CPN60B3, Chaperonin 60 subunit beta 3, chloroplastic in Arabidopsis thaliana

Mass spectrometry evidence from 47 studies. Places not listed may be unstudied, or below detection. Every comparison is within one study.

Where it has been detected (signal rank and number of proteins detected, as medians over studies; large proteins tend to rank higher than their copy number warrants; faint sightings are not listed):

seedling (Arabidopsis thaliana with Actinacidiphila cocklensis) [rank 54 of 2400 (1 study)]
seedling (Arabidopsis thaliana with Actinacidiphila bryophytorum) [rank 55 of 2400 (1 study)]
cell suspension culture [rank 430 of 4800 (1 study)]
cultured cells [rank 690 of 3500 (3 studies, 350 to 2000)]
root [rank 1100 of 5700 (6 studies, 350 to 2200)]
seed [rank 1100 of 4400 (2 studies, 320 to 1800)]
seedling [rank 1200 of 4200 (14 studies, middle half 600 to 1800)]
embryo [rank 980 of 1900 (1 study)]
dry seed [rank 1300 of 2800 (1 study)]
mature pollen [rank 1600 of 3700 (1 study)]
whole plant [rank 1800 of 4800 (4 studies, 1400 to 3200)]
shoot [rank 2100 of 5200 (4 studies, 58 to 2600)]
rosette [rank 2100 of 4600 (2 studies, 1700 to 2400)]
leaf epidermis (Arabidopsis thaliana with Fusarium graminearum) [rank 1900 of 3600 (1 study)]
leaf [rank 1800 of 3200 (5 studies, 1100 to 1900)]

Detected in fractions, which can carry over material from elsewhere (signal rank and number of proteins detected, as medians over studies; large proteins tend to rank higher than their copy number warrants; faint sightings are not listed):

cell suspension culture, soluble fraction [rank 900 of 6000 (1 study)]
root, plasma membrane [rank 1200 of 4800 (1 study)]

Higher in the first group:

simultaneous copper and iron deficiency vs control — rosette leaves of hydroponically grown Arabidopsis thaliana Col-0 plants — 1.8× (n=4)
hypk-1 mutant vs wild type — leaves of Arabidopsis thaliana plants — 1.6× (n=3)
G. diazotrophicus PAL5 volatiles (21 days) vs no volatiles — roots of Arabidopsis thaliana seedlings — 2.3× (n=3)
24 h white light vs 0 h (etiolated) — whole seedlings of Arabidopsis thaliana Col-0 grown 3 days in the dark — 2× (n=3)
48 h white light vs 0 h (etiolated) — whole seedlings of Arabidopsis thaliana Col-0 grown 3 days in the dark — 2.4× (n=3)
72 h white light vs 0 h (etiolated) — whole seedlings of Arabidopsis thaliana Col-0 grown 3 days in the dark — 2.5× (n=3)
96 h white light vs 0 h (etiolated) — whole seedlings of Arabidopsis thaliana Col-0 grown 3 days in the dark — 2.6× (n=3)
rof1 rof2 double mutant vs wild type, both at 22 °C — rof1 rof2 double mutant Arabidopsis thaliana seedlings vs wild-type Arabidopsis thaliana seedlings — 1.6× (n=3)
lincomycin vs untreated, in gun1-102 mutant — 6-day-old Arabidopsis thaliana gun1-102 mutant seedlings — 2.6× (n=3)